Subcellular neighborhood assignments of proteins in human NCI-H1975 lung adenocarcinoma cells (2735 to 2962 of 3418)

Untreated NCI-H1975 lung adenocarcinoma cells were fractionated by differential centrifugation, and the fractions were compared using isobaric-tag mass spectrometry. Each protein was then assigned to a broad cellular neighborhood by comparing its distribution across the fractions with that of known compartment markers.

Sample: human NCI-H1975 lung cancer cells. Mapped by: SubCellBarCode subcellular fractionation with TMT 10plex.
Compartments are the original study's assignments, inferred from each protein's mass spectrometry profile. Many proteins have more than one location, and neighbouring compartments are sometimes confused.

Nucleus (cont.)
Gene	Description	Note
SIX4	Homeobox protein SIX4	
SIX5	Homeobox protein SIX5	
SKIL	Ski-like protein	
SKIV2L2	Alternative protein SKIV2L2	
SKP2	S-phase kinase-associated protein 2	
SLAIN1	SLAIN motif-containing protein 1	UniProt gives cytoplasm and cytoskeleton
SLAIN2	SLAIN motif-containing protein 2	UniProt gives cytoplasm and cytoskeleton
SLBP	Histone RNA hairpin-binding protein	
SLC4A1AP	Kanadaptin	
SLF2	SMC5-SMC6 complex localization factor protein 2	
SLFN5	Schlafen family member 5	
SLTM	SAFB-like transcription modulator	
SLU7	Pre-mRNA-splicing factor SLU7	
SLX4IP	Protein SLX4IP	
SMARCA1	SWI/SNF-related matrix-associated actin-dependent regulator of chromatin subfamily A member 1	
SMARCA2	SWI/SNF-related matrix-associated actin-dependent regulator of chromatin subfamily A member 2	
SMARCA4	SWI/SNF-related matrix-associated actin-dependent regulator of chromatin subfamily A member 4	
SMARCA5	SWI/SNF-related matrix-associated actin-dependent regulator of chromatin subfamily A member 5	
SMARCAD1	SWI/SNF-related matrix-associated actin-dependent regulator of chromatin subfamily A containing DEAD/H box 1	
SMARCAL1	SWI/SNF-related matrix-associated actin-dependent regulator of chromatin subfamily A-like protein 1	
SMARCB1	SWI/SNF-related matrix-associated actin-dependent regulator of chromatin subfamily B member 1	
SMARCC2	SWI/SNF complex subunit SMARCC2	
SMARCD1	SWI/SNF-related matrix-associated actin-dependent regulator of chromatin subfamily D member 1	
SMARCD2	SWI/SNF-related matrix-associated actin-dependent regulator of chromatin subfamily D member 2	
SMARCD3	SWI/SNF-related matrix-associated actin-dependent regulator of chromatin subfamily D member 3	
SMARCE1	SWI/SNF-related matrix-associated actin-dependent regulator of chromatin subfamily E member 1	
SMC1A	Structural maintenance of chromosomes protein 1A	
SMC1B	Structural maintenance of chromosomes protein 1B	
SMC3	Structural maintenance of chromosomes protein 3	
SMC5	Structural maintenance of chromosomes protein 5	
SMC6	Structural maintenance of chromosomes protein 6	
SMCHD1	Structural maintenance of chromosomes flexible hinge domain-containing protein 1	
SMNDC1	Survival of motor neuron-related-splicing factor 30	
SMPD4	Sphingomyelin phosphodiesterase 4	
SMTN	Smoothelin	UniProt gives cytoplasm and cytoskeleton
SMU1	WD40 repeat-containing protein SMU1	
SNAI1	Zinc finger protein SNAI1	
SNAP91	Clathrin coat assembly protein AP180	UniProt gives cell membrane and membrane
SNAPC1	snRNA-activating protein complex subunit 1	
SNAPC2	snRNA-activating protein complex subunit 2	
SNAPC3	snRNA-activating protein complex subunit 3	
SNAPC4	snRNA-activating protein complex subunit 4	
SND1	Staphylococcal nuclease domain-containing protein 1	
SNRNP35	U11/U12 small nuclear ribonucleoprotein 35 kDa protein	
SNRNP48	U11/U12 small nuclear ribonucleoprotein 48 kDa protein	
SNRNP70	U1 small nuclear ribonucleoprotein 70 kDa	
SNRPA	U1 small nuclear ribonucleoprotein A	
SNRPA1	U2 small nuclear ribonucleoprotein A'	
SNRPB2	U2 small nuclear ribonucleoprotein B''	
SNRPC	U1 small nuclear ribonucleoprotein C	
SNRPD3	Small nuclear ribonucleoprotein Sm D3	
SNW1	SNW domain-containing protein 1	
SNX18	Sorting nexin-18	UniProt gives endomembrane system and endosome membrane
SON	Protein SON	
SOWAHB	Ankyrin repeat domain-containing protein SOWAHB	
SOX11	Transcription factor SOX-11	
SOX12	Transcription factor SOX-12	
SOX13	Transcription factor SOX-13	
SOX2	Transcription factor SOX-2	
SOX9	Transcription factor SOX-9	
SP1	Transcription factor Sp1	
SP100	Nuclear autoantigen Sp-100	
SP110	Sp110 nuclear body protein	
SP140L	Nuclear body protein SP140-like protein	
SP2	Transcription factor Sp2	
SP3	Transcription factor Sp3	
SP4	Transcription factor Sp4	
SP6	Transcription factor Sp6	
SPARC	SPARC	UniProt gives secreted and extracellular space
SPATS2	Spermatogenesis-associated serine-rich protein 2	UniProt gives cytoplasm
SPATS2L	SPATS2-like protein	
SPDL1	Protein Spindly	
SPECC1L	Cytospin-A	UniProt gives cytoplasm and cytoskeleton
SPEN	Msx2-interacting protein	
SPIDR	DNA repair-scaffolding protein	
SPIN1	Spindlin-1	
SPIN3	Spindlin-3	
SPOCD1	SPOC domain-containing protein 1	
SPOP	Speckle-type POZ protein	
SPOUT1	28S rRNA (uridine-N(3))-methyltransferase	
SPSB2	SPRY domain-containing SOCS box protein 2	UniProt gives cytoplasm and cytosol
SPTAN1	Spectrin alpha chain, non-erythrocytic 1	UniProt gives cytoplasm and cytoskeleton
SPTBN1	Spectrin beta chain, non-erythrocytic 1	UniProt gives cytoplasm and cytoskeleton
SPTBN2	Spectrin beta chain, non-erythrocytic 2	UniProt gives cytoplasm and cytoskeleton
SPTY2D1	Protein SPT2 homolog	
SRBD1	S1 RNA-binding domain-containing protein 1	
SREK1	Splicing regulatory glutamine/lysine-rich protein 1	
SRF	Serum response factor	
SRP14	Signal recognition particle 14 kDa protein	UniProt gives cytoplasm
SRP9	Signal recognition particle 9 kDa protein	UniProt gives cytoplasm
SRPK1	SRSF protein kinase 1	
SRPK2	SRSF protein kinase 2	
SRRM1	Serine/arginine repetitive matrix protein 1	
SRRM2	Serine/arginine repetitive matrix protein 2	
SRRT	Serrate RNA effector molecule homolog	
SRSF1	Serine/arginine-rich splicing factor 1	
SRSF10	Serine/arginine-rich splicing factor 10	
SRSF11	Serine/arginine-rich splicing factor 11	
SRSF2	Serine/arginine-rich splicing factor 2	
SRSF3	Serine/arginine-rich splicing factor 3	
SRSF4	Serine/arginine-rich splicing factor 4	
SRSF5	Serine/arginine-rich splicing factor 5	
SRSF6	Serine/arginine-rich splicing factor 6	
SRSF8	Serine/arginine-rich splicing factor 8	
SRSF9	Serine/arginine-rich splicing factor 9	
SS18	Protein SSXT	
SS18L2	SS18-like protein 2	
SSB	Lupus La protein	
SSBP3	Single-stranded DNA-binding protein 3	
SSBP4	Single-stranded DNA-binding protein 4	
STAB2	Stabilin-2	UniProt gives cell membrane and cytoplasm
STAG1	Cohesin subunit SA-1	
STAG2	Cohesin subunit SA-2	
STAG3	Cohesin subunit SA-3	
STAMBPL1	AMSH-like protease	
STAU1	Double-stranded RNA-binding protein Staufen homolog 1	UniProt gives cytoplasm and rough endoplasmic reticulum
STAU2	Double-stranded RNA-binding protein Staufen homolog 2	
STK35	Serine/threonine-protein kinase 35	
SUB1	Activated RNA polymerase II transcriptional coactivator p15	
SUGP1	SURP and G-patch domain-containing protein 1	
SUGP2	SURP and G-patch domain-containing protein 2	
SUMF1	Formylglycine-generating enzyme	UniProt gives endoplasmic reticulum
SUMF2	Inactive C-alpha-formylglycine-generating enzyme 2	UniProt gives endoplasmic reticulum
SUMO2	Small ubiquitin-related modifier 2	
SUMO3	Small ubiquitin-related modifier 3	
SUN1	SUN domain-containing protein 1	
SUN2	SUN domain-containing protein 2	
SUOX	Sulfite oxidase, mitochondrial	UniProt gives mitochondrion
SUPT20H	Transcription factor SPT20 homolog	
SUPT3H	Transcription initiation protein SPT3 homolog	
SUPT4H1	Transcription elongation factor SPT4	
SUPT6H	Transcription elongation factor SPT6	
SURF2	Surfeit locus protein 2	
SURF6	Surfeit locus protein 6	
SUV39H1	Histone-lysine N-methyltransferase SUV39H1	
SUZ12	Polycomb protein SUZ12	
SWI5	DNA repair protein SWI5 homolog	
SYF2	Pre-mRNA-splicing factor SYF2	
SYMPK	Symplekin	
SYNCRIP	Heterogeneous nuclear ribonucleoprotein Q	
SYNE1	Nesprin-1	
SYNE2	Nesprin-2	
SYNE3	Nesprin-3	
SYNPO2	Synaptopodin-2	
TADA1	Transcriptional adapter 1	
TADA2B	Transcriptional adapter 2-beta	
TADA3	Transcriptional adapter 3	
TAF10	Transcription initiation factor TFIID subunit 10	
TAF13	Transcription initiation factor TFIID subunit 13	
TAF15	TATA-binding protein-associated factor 2N	
TAF1A	TATA box-binding protein-associated factor RNA polymerase I subunit A	
TAF1B	TATA box-binding protein-associated factor RNA polymerase I subunit B	
TAF1C	TATA box-binding protein-associated factor RNA polymerase I subunit C	
TAF1D	TATA box-binding protein-associated factor RNA polymerase I subunit D	
TAF3	Transcription initiation factor TFIID subunit 3	
TAF5	Transcription initiation factor TFIID subunit 5	
TAF5L	TAF5-like RNA polymerase II p300/CBP-associated factor-associated factor 65 kDa subunit 5L	
TAF6	Transcription initiation factor TFIID subunit 6	
TAF8	Transcription initiation factor TFIID subunit 8	
TARBP2	RISC-loading complex subunit TARBP2	
TASP1	Threonine aspartase 1	
TBC1D12	TBC1 domain family member 12	UniProt gives endosome
TBL1X	F-box-like/WD repeat-containing protein TBL1X	
TBL1XR1	F-box-like/WD repeat-containing protein TBL1XR1	
TBL1Y	F-box-like/WD repeat-containing protein TBL1Y	
TBL3	Transducin beta-like protein 3	
TCEA1	Transcription elongation factor A protein 1	
TCEA2	Transcription elongation factor A protein 2	
TCEA3	Transcription elongation factor A protein 3	
TCEAL1	Transcription elongation factor A protein-like 1	
TCEAL8	Transcription elongation factor A protein-like 8	
TCERG1	Transcription elongation regulator 1	
TCF12	Transcription factor 12	
TCF20	Transcription factor 20	
TCF3	Transcription factor E2-alpha	
TCF7L2	Transcription factor 7-like 2	
TCN1	Transcobalamin-1	UniProt gives secreted
TCOF1	Treacle protein	
TDG	G/T mismatch-specific thymine DNA glycosylase	
TDP1	Tyrosyl-DNA phosphodiesterase 1	
TDRD3	Tudor domain-containing protein 3	
TEAD1	Transcriptional enhancer factor TEF-1	
TEAD3	Transcriptional enhancer factor TEF-5	
TEP1	Telomerase protein component 1	
TERF1	Telomeric repeat-binding factor 1	
TERF2IP	Telomeric repeat-binding factor 2-interacting protein 1	
TESK2	Dual specificity testis-specific protein kinase 2	
TET2	Methylcytosine dioxygenase TET2	
TEX10	Testis-expressed protein 10	
TFAP2A	Transcription factor AP-2-alpha	
TFAP2C	Transcription factor AP-2 gamma	
TFDP2	Transcription factor Dp-2	
TFEB	Transcription factor EB	
TFPT	TCF3 fusion partner	
TGFB2	Transforming growth factor beta-2 proprotein	UniProt gives secreted and extracellular space
TGIF1	Homeobox protein TGIF1	
TGIF2	Homeobox protein TGIF2	
THAP11	THAP domain-containing protein 11	
THAP12	52 kDa repressor of the inhibitor of the protein kinase	
THAP2	THAP domain-containing protein 2	
THAP4	Peroxynitrite isomerase THAP4	
THAP7	THAP domain-containing protein 7	
THAP9	DNA transposase THAP9	
THOC1	THO complex subunit 1	
THOC5	THO complex subunit 5	
THOC7	THO complex subunit 7	
THUMPD1	THUMP domain-containing protein 1	
THUMPD2	U6 snRNA (guanine-N(2))-methyltransferase THUMPD2	
THYN1	Thymocyte nuclear protein 1	
TIA1	Cytotoxic granule associated RNA binding protein TIA1	
TIAL1	Nucleolysin TIAR	
TIGD2	Tigger transposable element-derived protein 2	
TIGD7	Tigger transposable element-derived protein 7	
TIMM8A	Mitochondrial import inner membrane translocase subunit Tim8 A	UniProt gives mitochondrion
TIMM8B	Mitochondrial import inner membrane translocase subunit Tim8 B	UniProt gives mitochondrion
TIMP1	Metalloproteinase inhibitor 1	UniProt gives secreted
TIPIN	TIMELESS-interacting protein	
TJAP1	Tight junction-associated protein 1	UniProt gives Golgi and cell junction
TLE1	Transducin-like enhancer protein 1	
TLE3	Transducin-like enhancer protein 3	
TLK1	Serine/threonine-protein kinase tousled-like 1	
TLK2	Serine/threonine-protein kinase tousled-like 2	
TLR8	Toll-like receptor 8	UniProt gives endosome membrane
TMA16	Translation machinery-associated protein 16	
TMEM201	Transmembrane protein 201	
TMPO	Lamina-associated polypeptide 2, isoform alpha	
TNIK	TRAF2 and NCK-interacting protein kinase	
TNRC18	Trinucleotide repeat-containing gene 18 protein	